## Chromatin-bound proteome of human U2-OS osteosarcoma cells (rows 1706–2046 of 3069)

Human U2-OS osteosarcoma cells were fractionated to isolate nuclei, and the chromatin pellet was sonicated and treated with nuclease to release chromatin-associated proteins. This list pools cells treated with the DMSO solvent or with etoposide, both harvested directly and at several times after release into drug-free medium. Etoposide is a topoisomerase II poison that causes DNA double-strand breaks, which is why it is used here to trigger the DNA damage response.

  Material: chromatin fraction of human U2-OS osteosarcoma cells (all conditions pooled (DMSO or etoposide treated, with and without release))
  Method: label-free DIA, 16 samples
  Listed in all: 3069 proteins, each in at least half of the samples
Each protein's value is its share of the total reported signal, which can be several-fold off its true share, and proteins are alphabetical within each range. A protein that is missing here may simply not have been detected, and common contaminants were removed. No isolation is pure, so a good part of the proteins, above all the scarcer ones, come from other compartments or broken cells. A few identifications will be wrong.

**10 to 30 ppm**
ABCC1 [P33527]: known location: cell membrane and basolateral cell membrane; ACBD5 [Q5T8D3]: known location: peroxisome; ACTR5 [Q9H9F9]: known location: nucleus and cytoplasm; ACTR8 [Q9H981]: known location: nucleus and chromosome; AHDC1 [Q5TGY3]: known location: nucleus and chromosome; AHNAK2 [Q8IVF2]: known location: nucleus; AIMP1 [Q12904]: known location: nucleus and cytoplasm; AIMP2 [Q13155]: known location: cytoplasm and cytosol; AKAP1 [Q92667]: known location: mitochondrion.
ALG8 [Q9BVK2]: known location: endoplasmic reticulum; ANAPC7 [Q9UJX3]: known location: cytoplasm and cytoskeleton; APRT [P07741]: known location: cytoplasm; ARHGEF39 [Q8N4T4]: known location: cell membrane; ATF1 [P18846]: known location: nucleus; ATF2 [P15336]: known location: nucleus and cytoplasm; ATF7 [P17544]: known location: nucleus and nucleoplasm; ATP6V1E1 [P36543]: known location: apical cell membrane and cytoplasmic vesicle; BACH1 [O14867]: known location: nucleus.
BARD1 [Q99728]: known location: nucleus; BCL11A [Q9H165]: known location: cytoplasm and nucleus; BCL7C [Q8WUZ0]; BCORL1 [Q5H9F3]: known location: nucleus; BNC2 [Q6ZN30]: known location: nucleus; BRD2 [P25440]: known location: nucleus and chromosome; BRD8 [Q9H0E9]: known location: nucleus; C14orf93 [Q9H972]: known location: secreted; C18orf21 [Q32NC0].
C9orf78 [Q9NZ63]: known location: nucleus and chromosome; CABIN1 [Q9Y6J0]: known location: nucleus; CAD [P27708]: known location: cytoplasm and nucleus; CALD1 [Q05682]: known location: cytoplasm and cytoskeleton; CALR [P27797]: known location: endoplasmic reticulum and cytoplasm; CAMK2D [Q13557]: known location: cell membrane and sarcolemma; CAPN5 [O15484]; CAV2 [P51636]: known location: nucleus and cytoplasm; CCN1 [O00622]: known location: secreted.
CCNY [Q8ND76]: known location: cell membrane and nucleus; CCT3 [P49368]: known location: cytoplasm; CCT4 [P50991]: known location: cytoplasm and melanosome; CCT8 [P50990]: known location: cytoplasm and cytoskeleton; CD47 [Q08722]: known location: cell membrane; CD58 [P19256]: known location: cell membrane; CDC23 [Q9UJX2]; CDC27 [P30260]: known location: nucleus and cytoplasm; CDK10 [Q15131]: known location: cytoplasm and cytoskeleton.
CDK5RAP2 [Q96SN8]: known location: cytoplasm and cytoskeleton; CEP131 [Q9UPN4]: known location: cytoplasm and cytoskeleton; CEP192 [Q8TEP8]: known location: cytoplasm and cytoskeleton; CEP250 [Q9BV73]: known location: cytoplasm and perinuclear region; CFAP20 [Q9Y6A4]: known location: nucleus and cytoplasm; CFL1 [P23528]: known location: nucleus and cytoplasm; CGGBP1 [Q9UFW8]: known location: nucleus; CHMP1A [Q9HD42]: known location: cytoplasm and endosome membrane; CIR1 [Q86X95]: known location: nucleus and cytoplasm.
CISD2 [Q8N5K1]: known location: endoplasmic reticulum and mitochondrion; CLDND1 [Q9NY35]: known location: cell junction and tight junction; CLK1 [P49759]: known location: nucleus; COPA [P53621]: known location: cytoplasm and Golgi; COX6A1 [P12074]: known location: mitochondrion; CSNK1G2/CSNK1G1/CSNK1G3 [P78368]: known location: cytoplasm and cell cortex; CSNK2A2 [P19784]: known location: nucleus and cytoplasm; CSNK2B [P67870]: known location: nucleus; CSTF2T [Q9H0L4]: known location: nucleus.
CT45A6/CT45A5/CT45A10/… [P0DMU7]; CTBP2 [P56545]: known location: nucleus and synapse; CTDNEP1 [O95476]: known location: endoplasmic reticulum and nucleus; CUSTOS [Q96C57]: known location: nucleus; CUX1 [P39880]: known location: nucleus; CWC25 [Q9NXE8]: known location: nucleus; DDX55 [Q8NHQ9]: known location: nucleus and nucleoplasm; DHX35 [Q9H5Z1]; DHX36 [Q9H2U1]: known location: nucleus and cytoplasm.
DHX38 [Q92620]: known location: nucleus; DMAC2 [Q9NW81]: known location: mitochondrion; DNAJA1 [P31689]: known location: membrane and cytoplasm; DNAJA2 [O60884]: known location: membrane; DNAJB4 [Q9UDY4]: known location: cytoplasm and cell membrane; DPF2 [Q92785]: known location: nucleus and cytoplasm; EEF1G [P26641]; EFR3A [Q14156]: known location: cell membrane and cytoplasm; EIF2S2 [P20042]: known location: cytoplasm and cytosol.
ELOB [Q15370]: known location: nucleus; EMC7 [Q9NPA0]: known location: endoplasmic reticulum; EPB41 [P11171]: known location: cytoplasm and cytoskeleton; ERCC3 [P19447]: known location: nucleus; ESCO2 [Q56NI9]: known location: nucleus and chromosome; ESS2 [Q96DF8]: known location: nucleus; ESYT1 [Q9BSJ8]: known location: endoplasmic reticulum and cell membrane; FAM111A [Q96PZ2]: known location: nucleus and chromosome; FAM111B [Q6SJ93].
FANCI [Q9NVI1]: known location: nucleus and cytoplasm; FBXL20 [Q96IG2]: known location: cytoplasm; FBXL6 [Q8N531]; FBXO11 [Q86XK2]: known location: nucleus and chromosome; FDFT1 [P37268]: known location: endoplasmic reticulum; FMR1 [Q06787]: known location: cytoplasm and cytoplasmic ribonucleoprotein granule; FOXK2 [Q01167]: known location: nucleus and cytoplasm; G3BP2 [Q9UN86]: known location: cytoplasm and stress granule; GAPDH [P04406]: known location: cytoplasm and cytosol.
GJA1 [P17302]: known location: cell membrane and cell junction; GK [P32189]: known location: mitochondrion and nucleus; GLIPR1 [P48060]: known location: membrane; GPAA1 [O43292]: known location: endoplasmic reticulum; GPATCH1 [Q9BRR8]; GPATCH11 [Q8N954]: known location: chromosome and centromere; GTF2IRD1 [Q9UHL9]: known location: nucleus; HASPIN [Q8TF76]: known location: nucleus and chromosome; HCFC2 [Q9Y5Z7]: known location: cytoplasm and nucleus.
HJURP [Q8NCD3]: known location: nucleus and nucleolus; HNRNPLL [Q8WVV9]; HSP90AA1 [P07900]: known location: nucleus and cytoplasm; IGF2BP3/IGF2BP2 [O00425]: known location: nucleus and cytoplasm; IMPDH2 [P12268]: known location: cytoplasm and nucleus; INO80E [Q8NBZ0]: known location: nucleus; INTS1 [Q8N201]: known location: nucleus; INTS10 [Q9NVR2]: known location: nucleus; INTS2 [Q9H0H0]: known location: nucleus and cytoplasm.
INTS4 [Q96HW7]: known location: nucleus and cytoplasm; INTS8 [Q75QN2]: known location: nucleus and chromosome; IPO5 [O00410]: known location: cytoplasm and nucleus; ITGB3BP [Q13352]: known location: nucleus and chromosome; JCAD [Q9P266]: known location: cell junction and adherens junction; KANSL1 [Q7Z3B3]: known location: nucleus and chromosome; KANSL3 [Q9P2N6]: known location: nucleus and mitochondrion; KAT6B [Q8WYB5]: known location: nucleus; KAT8 [Q9H7Z6]: known location: nucleus and chromosome.
KCNN4 [O15554]: known location: cell membrane and cell projection; KDM1B [Q8NB78]: known location: nucleus and chromosome; KEAP1 [Q14145]: known location: cytoplasm and nucleus; KHSRP [Q92945]: known location: nucleus and cytoplasm; KIAA1958 [Q8N8K9]; KIF2C [Q99661]: known location: cytoplasm and cytoskeleton; KLF13 [Q9Y2Y9]: known location: nucleus; KLF16 [Q9BXK1]: known location: nucleus; KLHL7 [Q8IXQ5]: known location: nucleus and cytoplasm.
KPNA1 [P52294]: known location: cytoplasm and nucleus; KPNA5/KPNA6/KPNA1 [O15131]: known location: cytoplasm; L1RE1 [Q9UN81]: known location: nucleus and nucleolus; L3MBTL2 [Q969R5]: known location: nucleus; LAMB3 [Q13751]: known location: secreted and extracellular space; LARS1 [Q9P2J5]: known location: cytoplasm; LDHA [P00338]: known location: cytoplasm; LGALS3 [P17931]: known location: cytoplasm and nucleus; LMAN1 [P49257]: known location: endoplasmic reticulum and Golgi.
LOXL4 [Q96JB6]: known location: secreted and extracellular space; LRRC8A [Q8IWT6]: known location: cell membrane and lysosome; LSM14B [Q9BX40]: known location: cytoplasm and cytoplasmic ribonucleoprotein granule; LUC7L [Q9NQ29]; LYN [P07948]: known location: cell membrane and nucleus; LZTS2 [Q9BRK4]: known location: cytoplasm and cytoskeleton; MAGEA4 [P43358]; MAGED2 [Q9UNF1]; MAOA [P21397]: known location: mitochondrion.
MARCHF5 [Q9NX47]: known location: mitochondrion and endoplasmic reticulum; MAU2 [Q9Y6X3]: known location: nucleus and nucleoplasm; MCM2 [P49736]: known location: nucleus and chromosome; MCM4 [P33991]: known location: nucleus and chromosome; MCM6 [Q14566]: known location: nucleus and chromosome; MCRS1 [Q96EZ8]: known location: nucleus and nucleolus; MCUB [Q9NWR8]: known location: mitochondrion; MFSD10 [Q14728]: known location: nucleus and cell membrane; MGAT2 [Q10469]: known location: Golgi.
MIER1 [Q8N108]: known location: nucleus and cytoplasm; MKRN2 [Q9H000]: known location: cytoplasm and nucleus; MORF4L2 [Q15014]: known location: nucleus; MPP2 [Q14168]: known location: cytoplasm and cytoskeleton; MRM1 [Q6IN84]: known location: mitochondrion; MRPL12 [P52815]: known location: mitochondrion; MRPL13 [Q9BYD1]: known location: mitochondrion; MRPL15 [Q9P015]: known location: mitochondrion; MRPL17 [Q9NRX2]: known location: mitochondrion.
MRPL2 [Q5T653]: known location: mitochondrion; MRPL21 [Q7Z2W9]: known location: mitochondrion; MRPL23 [Q16540]: known location: mitochondrion; MRPL37 [Q9BZE1]: known location: mitochondrion; MRPL38 [Q96DV4]: known location: mitochondrion; MRPL39 [Q9NYK5]: known location: mitochondrion; MRPL41 [Q8IXM3]: known location: mitochondrion; MRPL47 [Q9HD33]: known location: mitochondrion; MRPL57 [Q9BQC6]: known location: mitochondrion.
MRPS12 [O15235]: known location: mitochondrion; MRPS16 [Q9Y3D3]: known location: mitochondrion; MRPS18A [Q9NVS2]: known location: mitochondrion; MRPS27 [Q92552]: known location: cytoplasm and mitochondrion; MRPS28 [Q9Y2Q9]: known location: mitochondrion; MRPS9 [P82933]: known location: mitochondrion; MSL2 [Q9HCI7]: known location: nucleus and chromosome; MT-ND2 [P03891]: known location: mitochondrion; MTA3 [Q9BTC8]: known location: nucleus and cytoplasm.
MUL1 [Q969V5]: known location: mitochondrion and peroxisome; MVP [Q14764]: known location: cytoplasm and nucleus; MYO18A [Q92614]: known location: Golgi and cytoplasm; MYO5A [Q9Y4I1]; MYO5B [Q9ULV0]: known location: cytoplasm; MYORG [Q6NSJ0]: known location: nucleus and endoplasmic reticulum; NCBP2AS2 [Q69YL0]; NCSTN [Q92542]: known location: membrane and cytoplasmic vesicle membrane; NDUFA3 [O95167]: known location: mitochondrion.
NEURL4 [Q96JN8]: known location: cytoplasm and cytoskeleton; NFIX [Q14938]: known location: nucleus; NKAP [Q8N5F7]: known location: nucleus; NKAPD1 [Q6ZUT1]; NME2 [P22392]: known location: cytoplasm and cell projection; NOSIP [Q9Y314]: known location: cytoplasm and nucleus; NSL1 [Q96IY1]: known location: nucleus and chromosome; OASL [Q15646]: known location: nucleus and nucleolus; ORC4 [O43929]: known location: nucleus.
OXA1L [Q15070]: known location: mitochondrion; PALM [O75781]: known location: cell membrane and cell projection; PATZ1 [Q9HBE1]: known location: nucleus; PCGF1 [Q9BSM1]: known location: nucleus; PDLIM7 [Q9NR12]: known location: cytoplasm and cytoskeleton; PDS5A [Q29RF7]: known location: nucleus; PHC1 [P78364]: known location: nucleus; PHF12 [Q96QT6]: known location: nucleus; PHLDB2 [Q86SQ0]: known location: cytoplasm and cell cortex.
PIEZO1 [Q92508]: known location: endoplasmic reticulum and cell membrane; PIGK [Q92643]: known location: endoplasmic reticulum; PIGO [Q8TEQ8]: known location: endoplasmic reticulum; PIGS [Q96S52]: known location: endoplasmic reticulum; PIGT [Q969N2]: known location: endoplasmic reticulum; PLEKHA5 [Q9HAU0]: known location: cytoplasm; PLPP2 [O43688]: known location: membrane and cell membrane; PLPP3 [O14495]: known location: cell membrane and basolateral cell membrane; PNPT1 [Q8TCS8]: known location: cytoplasm and mitochondrion.
POC1A [Q8NBT0]: known location: cytoplasm and cytoskeleton; POLRMT [O00411]: known location: mitochondrion; POP5 [Q969H6]: known location: nucleus and nucleolus; PPIA [P62937]: known location: cytoplasm and secreted; PPP1R8 [Q12972]: known location: nucleus and cytoplasm; PPP1R9A [Q9ULJ8]: known location: cytoplasm and cytoskeleton; PRDX1 [Q06830]: known location: cytoplasm and melanosome; PTCD1 [O75127]: known location: mitochondrion; PTN [P21246]: known location: secreted.
PTRH2 [Q9Y3E5]: known location: mitochondrion; PUM1 [Q14671]: known location: cytoplasm and p-body; PUM2 [Q8TB72]: known location: cytoplasm and cytoplasmic granule; PYCR1 [P32322]: known location: mitochondrion; RAB13 [P51153]: known location: cell membrane and cytoplasmic vesicle membrane; RALA [P11233]: known location: cell membrane and cleavage furrow; RAP2B [P61225]: known location: recycling endosome membrane; RBMS3 [Q6XE24]: known location: cytoplasm; RBPMS2 [Q6ZRY4]: known location: cytoplasm and nucleus.
RCN1 [Q15293]: known location: endoplasmic reticulum; RECQL5 [O94762]: known location: nucleus and nucleoplasm; RFX1 [P22670]: known location: nucleus; RHBDD2 [Q6NTF9]: known location: Golgi; RHOC/RHOA [P08134]: known location: cell membrane and cleavage furrow; RMI1 [Q9H9A7]: known location: nucleus; RNF169 [Q8NCN4]: known location: chromosome and nucleus; RNPC3 [Q96LT9]: known location: nucleus; RP2 [O75695]: known location: cell membrane and cell projection.
RPL22L1 [Q6P5R6]; RPL26L1 [Q9UNX3]; RPP14 [O95059]: known location: nucleus and nucleolus; RPP40 [O75818]: known location: nucleus and nucleolus; RRAS [P10301]: known location: cell membrane; RRAS2 [P62070]: known location: cell membrane and Golgi; RRN3 [Q9NYV6]: known location: nucleus and nucleolus; SAC3D1 [A6NKF1]: known location: cytoplasm and cytoskeleton; SATB1/SATB2 [Q01826]: known location: nucleus and pml body.
SDCBP [O00560]: known location: cell junction and focal adhesion; SDE2 [Q6IQ49]: known location: nucleus and cytoplasm; SENP7 [Q9BQF6]: known location: cytoplasm; SETD2 [Q9BYW2]: known location: nucleus and chromosome; SETMAR [Q53H47]: known location: nucleus and chromosome; SFSWAP [Q12872]: known location: nucleus; SGO1 [Q5FBB7]: known location: nucleus and chromosome; SGPL1 [O95470]: known location: endoplasmic reticulum; SIPA1L3 [O60292]: known location: apical cell membrane.
SLC25A22 [Q9H936]: known location: mitochondrion; SLC26A2 [P50443]: known location: cell membrane and apical cell membrane; SLC5A6 [Q9Y289]: known location: cell membrane and apical cell membrane; SLC7A5 [Q01650]: known location: apical cell membrane and cell membrane; SMC2 [O95347]: known location: nucleus and cytoplasm; SMC4 [Q9NTJ3]: known location: nucleus and cytoplasm; SP140L [Q9H930]; SPATS2 [Q86XZ4]: known location: cytoplasm; SPOP [O43791]: known location: nucleus and cytoplasm.
SPTY2D1 [Q68D10]: known location: nucleus and nucleolus; SREK1 [Q8WXA9]: known location: nucleus; SRSF11 [Q05519]: known location: nucleus; SYNE3 [Q6ZMZ3]: known location: nucleus and rough endoplasmic reticulum; TAF2 [Q6P1X5]: known location: nucleus; TAF3 [Q5VWG9]: known location: nucleus; TAF5 [Q15542]: known location: nucleus; TAF6 [P49848]: known location: nucleus; TAF9/TAF9B [Q16594]: known location: nucleus.
TEAD4 [Q15561]: known location: nucleus; TFAP4 [Q01664]: known location: nucleus; TGIF2LX [Q8IUE1]: known location: nucleus; TIMM17A [Q99595]: known location: mitochondrion; TM9SF3 [Q9HD45]: known location: membrane; TMA16 [Q96EY4]: known location: nucleus; TMED2 [Q15363]: known location: cytoplasmic vesicle membrane and cytoplasmic vesicle; TMED5 [Q9Y3A6]: known location: endoplasmic reticulum and Golgi; TMED7 [Q9Y3B3]: known location: endoplasmic reticulum and Golgi.
TMEM165 [Q9HC07]: known location: Golgi; TMEM256 [Q8N2U0]: known location: membrane; TMEM63B [Q5T3F8]: known location: cell membrane and endoplasmic reticulum; TMTC3 [Q6ZXV5]: known location: membrane and endoplasmic reticulum; TMX2 [Q9Y320]: known location: endoplasmic reticulum and mitochondrion; TNPO2/TNPO1 [O14787]: known location: cytoplasm and nucleus; TOLLIP [Q9H0E2]: known location: cytoplasm and endosome; TRABD [Q9H4I3]; TRIM26 [Q12899]: known location: cytoplasm and nucleus.
TRIM27 [P14373]: known location: nucleus and cytoplasm; TRPS1 [Q9UHF7]: known location: nucleus; TSPYL5 [Q86VY4]; TUBB6 [Q9BUF5]: known location: cytoplasm and cytoskeleton; UBTD2/UBTD1 [Q8WUN7]: known location: cytoplasm; UCHL5 [Q9Y5K5]: known location: cytoplasm and nucleus; UPF1 [Q92900]: known location: cytoplasm and p-body; USP54 [Q70EL1]; VANGL1 [Q8TAA9]: known location: cell membrane.
VKORC1 [Q9BQB6]: known location: endoplasmic reticulum; WDR13 [Q9H1Z4]: known location: nucleus; WDR83 [Q9BRX9]: known location: cytoplasm and lysosome; XPR1 [Q9UBH6]: known location: cell membrane; XRCC1 [P18887]: known location: nucleus and chromosome; YWHAB [P31946]: known location: cytoplasm and melanosome; YWHAE [P62258]: known location: nucleus and cytoplasm; YWHAG [P61981]: known location: cytoplasm and cytosol; YWHAQ [P27348]: known location: cytoplasm.
YY1 [P25490]: known location: nucleus; ZBTB10 [Q96DT7]: known location: nucleus; ZBTB33 [Q86T24]: known location: nucleus and cytoplasm; ZBTB38 [Q8NAP3]: known location: nucleus and chromosome; ZBTB40 [Q9NUA8]: known location: nucleus; ZBTB43 [O43298]: known location: nucleus; ZBTB7A [O95365]: known location: nucleus; ZDHHC5 [Q9C0B5]: known location: cell membrane and synapse; ZFHX3 [Q15911]: known location: nucleus and cytoplasm.
ZFP91 [Q96JP5]: known location: nucleus; ZFX [P17010]: known location: nucleus; ZMPSTE24 [O75844]: known location: endoplasmic reticulum and nucleus; ZNF24 [P17028]: known location: nucleus; ZNF516 [Q92618]: known location: nucleus; ZNF581 [Q9P0T4]: known location: nucleus; ZNF593 [O00488]: known location: nucleus and nucleolus; ZNF740 [Q8NDX6]: known location: nucleus.